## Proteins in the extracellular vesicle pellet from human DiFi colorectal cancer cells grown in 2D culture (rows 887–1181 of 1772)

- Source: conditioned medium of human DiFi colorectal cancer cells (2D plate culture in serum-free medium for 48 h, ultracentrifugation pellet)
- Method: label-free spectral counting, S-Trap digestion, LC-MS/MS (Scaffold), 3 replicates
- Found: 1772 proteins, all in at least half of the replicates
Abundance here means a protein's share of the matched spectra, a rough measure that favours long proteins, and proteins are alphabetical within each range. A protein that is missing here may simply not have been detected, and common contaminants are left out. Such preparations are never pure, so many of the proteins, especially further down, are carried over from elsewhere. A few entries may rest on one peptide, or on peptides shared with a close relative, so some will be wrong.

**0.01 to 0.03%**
- ACADVL — annotated in: mitochondrion
- ACAT2 — annotated in: cytoplasm and cytosol
- ACSS2 — annotated in: cytoplasm and cytosol
- ADAM15 — annotated in: endomembrane system and cell junction
- ADAR — annotated in: cytoplasm and nucleus
- ADSS2 — annotated in: cytoplasm and mitochondrion
- AHSA1 — annotated in: cytoplasm and cytosol
- ALDH7A1 — annotated in: cytoplasm and cytosol
- ANAPC4 — annotated in: nucleus
- ANXA7
- AP1G1 — annotated in: Golgi and cytoplasmic vesicle
- AP2S1 — annotated in: cell membrane and membrane
- ARHGDIA — annotated in: cytoplasm
- ARHGEF39 — annotated in: cell membrane
- ARL8B — annotated in: late endosome membrane and lysosome
- ARPC1A — annotated in: cytoplasm and cytoskeleton
- ARPC3 — annotated in: cytoplasm and cytoskeleton
- ATL3 — annotated in: endoplasmic reticulum
- ATP2B4 — annotated in: cell membrane and cell projection
- ATXN10 — annotated in: cytoplasm and perinuclear region
- BABAM2 — annotated in: cytoplasm and nucleus
- BCAP31 — annotated in: endoplasmic reticulum
- CAB39 — annotated in: cytoplasm
- CAMK2D — annotated in: cell membrane and sarcolemma
- CAPNS1 — annotated in: cytoplasm and cell membrane
- CAPZA1 — annotated in: cytoplasm and cytoskeleton
- CARMIL1 — annotated in: cytoplasm and cytoskeleton
- CD59 — annotated in: cell membrane and secreted
- CDC27 — annotated in: nucleus and cytoplasm
- CDK2 — annotated in: cytoplasm and cytoskeleton
- CEACAM1 — annotated in: cell membrane and lateral cell membrane
- CEACAM6 — annotated in: cell membrane and apical cell membrane
- CHMP2A — annotated in: late endosome membrane and nucleus
- CHMP5 — annotated in: cytoplasm and cytosol
- CIB1 — annotated in: membrane and cell membrane
- CLDN2 — annotated in: cell junction and tight junction
- CLPB — annotated in: mitochondrion
- CLTA — annotated in: cytoplasmic vesicle membrane and membrane
- COLGALT1 — annotated in: endoplasmic reticulum
- COPS4 — annotated in: cytoplasm and nucleus
- CORO7 — annotated in: Golgi and cytoplasmic vesicle
- CPSF2 — annotated in: nucleus
- CSNK1A1 — annotated in: cytoplasm and cytoskeleton
- CSNK2B — annotated in: nucleus
- CSTF1 — annotated in: nucleus
- CTSF — annotated in: lysosome
- CXADR — annotated in: cell membrane and basolateral cell membrane
- CYRIB — annotated in: membrane and mitochondrion
- DCPS — annotated in: cytoplasm and nucleus
- DCTN1 — annotated in: cytoplasm and cytoskeleton
- DDR1 — annotated in: cell membrane and secreted
- DDX19A — annotated in: cytoplasm and nucleus
- DDX19B — annotated in: cytoplasm and nucleus
- DDX46 — annotated in: nucleus and cajal body
- DIAPH1 — annotated in: cell membrane and cell projection
- DNAJB1 — annotated in: cytoplasm and nucleus
- DNAJC5 — annotated in: cytoplasm and cytosol
- DOCK7 — annotated in: cell projection and axon
- DYNC1LI1 — annotated in: cytoplasm and chromosome
- EIF2A
- EIF2B4 — annotated in: cytoplasm and cytosol
- EIF2S2 — annotated in: cytoplasm and cytosol
- EIF3K — annotated in: nucleus and cytoplasm
- EIF4E — annotated in: cytoplasm and p-body
- EIF5 — annotated in: cytoplasm
- EIF5A — annotated in: cytoplasm and nucleus
- EIF5B — annotated in: cytoplasm
- EPPK1 — annotated in: cytoplasm and cytoskeleton
- ERP44 — annotated in: endoplasmic reticulum
- ESRP1 — annotated in: nucleus
- ETF1 — annotated in: cytoplasm
- EXOC4 — annotated in: midbody and midbody ring
- FAM120A — annotated in: cytoplasm and cell membrane
- FOCAD — annotated in: cell junction and focal adhesion
- FRAS1 — annotated in: cell membrane
- FTL — annotated in: cytoplasmic vesicle and autophagosome
- FUT4 — annotated in: Golgi
- G3BP1 — annotated in: cytoplasm and cytosol
- GALK1
- GALNT6 — annotated in: Golgi
- GAS6 — annotated in: secreted
- GET4 — annotated in: cytoplasm and cytosol
- GIPC1 — annotated in: cytoplasm and membrane
- GLUL — annotated in: cytoplasm and cytosol
- GNA11 — annotated in: cell membrane and cytoplasm
- GOLIM4 — annotated in: Golgi and endosome membrane
- GPC1 — annotated in: cell membrane and endosome
- GPX1 — annotated in: cytoplasm and mitochondrion
- GRB7 — annotated in: cytoplasm and cell junction
- GSK3A
- H2AZ2 — annotated in: nucleus and chromosome
- HEATR5B — annotated in: cytoplasm and perinuclear region
- HLA-B — annotated in: cell membrane and endoplasmic reticulum
- HMGA1 — annotated in: nucleus and chromosome
- HMGCS1 — annotated in: cytoplasm
- HMGCS2 — annotated in: mitochondrion
- HNRNPDL — annotated in: nucleus and cytoplasm
- HNRNPH2 — annotated in: nucleus and nucleoplasm
- HP1BP3 — annotated in: nucleus and chromosome
- HS3ST1 — annotated in: Golgi
- HSD17B4 — annotated in: peroxisome
- IDI1 — annotated in: peroxisome
- IGF1R — annotated in: cell membrane
- INTS3 — annotated in: nucleus and cytoplasm
- IPO11 — annotated in: cytoplasm and nucleus
- IPO9 — annotated in: cytoplasm and nucleus
- ITGB6 — annotated in: cell membrane and cell junction
- ITM2B — annotated in: Golgi and cell membrane
- ITPA — annotated in: cytoplasm
- KIRREL1 — annotated in: cell membrane
- KLC4 — annotated in: cytoplasm and cytoskeleton
- KPNA2 — annotated in: cytoplasm and nucleus
- LAMC2 — annotated in: secreted and extracellular space
- LANCL1 — annotated in: cytoplasm and cell membrane
- LARGE2 — annotated in: Golgi
- LCK — annotated in: cell membrane and cytoplasm
- LIN7C — annotated in: cell membrane and basolateral cell membrane
- LPAR2 — annotated in: cell surface and cell membrane
- LRPPRC — annotated in: mitochondrion and nucleus
- LRRC1 — annotated in: cytoplasm and membrane
- LYPLA2 — annotated in: cytoplasm
- MATR3 — annotated in: nucleus
- MBTPS1 — annotated in: endoplasmic reticulum and Golgi
- MDH2 — annotated in: mitochondrion
- ME1 — annotated in: cytoplasm
- MED23 — annotated in: nucleus
- MIB1 — annotated in: cytoplasm and cytoskeleton
- MITD1 — annotated in: late endosome membrane and midbody
- MMP15 — annotated in: membrane
- MOB4 — annotated in: cytoplasm and perinuclear region
- MPZL1 — annotated in: membrane
- MRI1 — annotated in: nucleus and cytoplasm
- MTAP — annotated in: cytoplasm and nucleus
- MYO18A — annotated in: Golgi and cytoplasm
- MYO5B — annotated in: cytoplasm
- MYORG — annotated in: nucleus and endoplasmic reticulum
- NAA16
- NAA35 — annotated in: cytoplasm
- NAE1 — annotated in: cell membrane
- NAP1L4 — annotated in: nucleus and cytoplasm
- NAPA — annotated in: cell membrane
- NAXD — annotated in: mitochondrion
- NECTIN3 — annotated in: cell membrane and postsynaptic cell membrane
- NIT2 — annotated in: cytoplasm
- NME1 — annotated in: cytoplasm and nucleus
- NME2 — annotated in: cytoplasm and cell projection
- NOL6 — annotated in: nucleus and nucleolus
- NSF — annotated in: cytoplasm
- NT5C — annotated in: cytoplasm
- NUP37 — annotated in: chromosome and centromere
- OAS3 — annotated in: cytoplasm and nucleus
- OPLAH — annotated in: cytoplasm and cytosol
- OSGEP — annotated in: cytoplasm and nucleus
- PABPC1 — annotated in: cytoplasm and stress granule
- PAFAH1B1 — annotated in: cytoplasm and cytoskeleton
- PCOLCE2 — annotated in: secreted
- PCSK5 — annotated in: secreted and endomembrane system
- PCSK6 — annotated in: secreted and endoplasmic reticulum
- PDIA3 — annotated in: endoplasmic reticulum and melanosome
- PDIA6 — annotated in: endoplasmic reticulum and cell membrane
- PGM3
- PKP4 — annotated in: cell junction and desmosome
- PLAU — annotated in: secreted
- PLCG1 — annotated in: cell projection and lamellipodium
- PLEK2 — annotated in: cell projection and lamellipodium membrane
- PLS3 — annotated in: cytoplasm
- PLSCR1 — annotated in: cell membrane and nucleus
- PLXNA1 — annotated in: cell membrane
- PLXNA2 — annotated in: cell membrane
- PNKP — annotated in: nucleus and chromosome
- POLR2C — annotated in: nucleus
- POLR2E — annotated in: nucleus and nucleolus
- POLR3A — annotated in: nucleus and cytoplasm
- POR — annotated in: endoplasmic reticulum
- PPA2 — annotated in: mitochondrion
- PPAT
- PPP5C — annotated in: nucleus and cytoplasm
- PPP6R3 — annotated in: cytoplasm and nucleus
- PRKAG1
- PROCR — annotated in: membrane
- PRSS22 — annotated in: secreted
- PSMB8 — annotated in: cytoplasm and nucleus
- PSPC1 — annotated in: nucleus and nucleolus
- PXN — annotated in: cytoplasm and cytoskeleton
- QTRT1 — annotated in: cytoplasm and mitochondrion
- RAB10 — annotated in: cytoplasmic vesicle membrane and Golgi
- RAB11B — annotated in: recycling endosome membrane and cytoplasmic vesicle
- RAB13 — annotated in: cell membrane and cytoplasmic vesicle membrane
- RAB22A — annotated in: endosome membrane and cell membrane
- RAB5A — annotated in: cell membrane and early endosome membrane
- RAB6A — annotated in: Golgi and cytoplasmic vesicle
- RAD21 — annotated in: nucleus and chromosome
- RAE1 — annotated in: cytoplasm and nucleus
- RASA1 — annotated in: cytoplasm
- RHBDF2 — annotated in: endoplasmic reticulum and cell membrane
- RHOB — annotated in: late endosome membrane and cell membrane
- RPL13A — annotated in: cytoplasm
- RPL21 — annotated in: cytoplasm and cytosol
- RPL23 — annotated in: cytoplasm
- RPL24 — annotated in: cytoplasm
- RPL27A — annotated in: cytoplasm
- RPL28 — annotated in: cytoplasm
- RPL32 — annotated in: cytoplasm
- RPL34 — annotated in: cytoplasm and cytosol
- RPL36 — annotated in: cytoplasm and cytosol
- RPL38 — annotated in: cytoplasm
- RPP30 — annotated in: nucleus and nucleolus
- RPS10 — annotated in: cytoplasm and nucleus
- RPS12 — annotated in: cytoplasm and nucleus
- RPS15 — annotated in: cytoplasm
- RPS20 — annotated in: cytoplasm
- RPS24 — annotated in: cytoplasm and nucleus
- RPS25 — annotated in: cytoplasm
- RSU1
- S100A11 — annotated in: cytoplasm and nucleus
- SAE1 — annotated in: nucleus
- SAP18 — annotated in: nucleus and cytoplasm
- SCARB2 — annotated in: lysosome
- SCRIB — annotated in: cell membrane and cell junction
- SDC4 — annotated in: membrane and secreted
- SDF4 — annotated in: Golgi and cytoplasm
- SDHA — annotated in: mitochondrion
- SEC13 — annotated in: cytoplasmic vesicle and copii-coated vesicle membrane
- SEC23A — annotated in: cytoplasmic vesicle and copii-coated vesicle membrane
- SEC23B — annotated in: cytoplasmic vesicle and copii-coated vesicle membrane
- SEC24B — annotated in: cytoplasmic vesicle and copii-coated vesicle membrane
- SEC24C — annotated in: cytoplasmic vesicle and copii-coated vesicle membrane
- SELENBP1 — annotated in: nucleus and cytoplasm
- SEPTIN10 — annotated in: cytoplasm and cytoskeleton
- SERPINB1 — annotated in: secreted and cytoplasm
- SERPINB5 — annotated in: secreted and extracellular space
- SERPINH1 — annotated in: endoplasmic reticulum
- SH3BP4 — annotated in: membrane and clathrin-coated pit
- SKIC8 — annotated in: nucleus and cytoplasm
- SLC26A6 — annotated in: cell membrane and apical cell membrane
- SLC38A1 — annotated in: cell membrane
- SLC38A5 — annotated in: cell membrane
- SLC6A6 — annotated in: cell membrane
- SLC7A5 — annotated in: apical cell membrane and cell membrane
- SMC2 — annotated in: nucleus and cytoplasm
- SMG1 — annotated in: nucleus and cytoplasm
- SMU1 — annotated in: cytoplasm and nucleus
- SNRNP70 — annotated in: nucleus and nucleoplasm
- SNRPB2 — annotated in: nucleus
- SNRPD3 — annotated in: cytoplasm and cytosol
- SNRPE — annotated in: cytoplasm and cytosol
- SNX33 — annotated in: cytoplasm and cytosol
- SRI — annotated in: cytoplasm and sarcoplasmic reticulum membrane
- SRM
- SRP68 — annotated in: cytoplasm and nucleus
- SRP72 — annotated in: cytoplasm and endoplasmic reticulum
- SSRP1 — annotated in: nucleus and nucleolus
- STAT1 — annotated in: cytoplasm and nucleus
- STK24 — annotated in: cytoplasm and nucleus
- STXBP2
- STXBP3 — annotated in: cytoplasm and cytosol
- SUB1 — annotated in: nucleus
- SULT2B1 — annotated in: cytoplasm and cytosol
- SUPT16H — annotated in: nucleus and chromosome
- SYNGR2 — annotated in: cytoplasmic vesicle membrane and cytoplasmic vesicle
- THOC1 — annotated in: nucleus and nucleoplasm
- THOC7 — annotated in: cytoplasm and nucleus
- TM9SF4 — annotated in: membrane and Golgi
- TMED2 — annotated in: cytoplasmic vesicle membrane and cytoplasmic vesicle
- TMEM87A — annotated in: cell membrane and Golgi
- TNS4 — annotated in: cell junction and focal adhesion
- TOM1L1 — annotated in: Golgi and endosome membrane
- TPM3 — annotated in: cytoplasm and cytoskeleton
- TRA2B — annotated in: nucleus
- TRABD2A — annotated in: cell membrane
- TRMT1 — annotated in: mitochondrion and nucleus
- TUFM — annotated in: mitochondrion
- TXN — annotated in: nucleus and cytoplasm
- TXNIP — annotated in: cytoplasm and nucleus
- TXNL1 — annotated in: cytoplasm and nucleus
- U2AF1L5
- U2AF2 — annotated in: nucleus
- U2SURP — annotated in: nucleus
- UBA3
- UBE2O — annotated in: cytoplasm and nucleus
- UFL1 — annotated in: endoplasmic reticulum and cytoplasm
- UMPS
- UNC45A — annotated in: cytoplasm and perinuclear region
- USP10 — annotated in: cytoplasm and nucleus
- VBP1 — annotated in: cytoplasm and nucleus
- VCL — annotated in: cell membrane and cell junction
- VPS26A — annotated in: cytoplasm and endosome membrane
- VPS29 — annotated in: cytoplasm and membrane
- VPS36 — annotated in: cytoplasm and endosome
- VPS51 — annotated in: Golgi and recycling endosome
- VTA1 — annotated in: cytoplasm and endosome membrane
- WARS1 — annotated in: cytoplasm
- WDR12 — annotated in: nucleus and nucleolus
- YBX1 — annotated in: cytoplasm and nucleus
- ZZEF1